## tsk1 (SKP1-like protein), Triticum aestivum

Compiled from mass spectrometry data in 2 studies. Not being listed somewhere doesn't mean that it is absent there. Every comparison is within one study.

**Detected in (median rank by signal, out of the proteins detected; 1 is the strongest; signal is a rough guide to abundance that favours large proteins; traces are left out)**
  root — no. 750 of 6100 (1 study)
  wheat flour — no. 1000 of 1900 (1 study)
  sourdough (microbial community with Triticum aestivum) — no. 1700 of 2500 (1 study)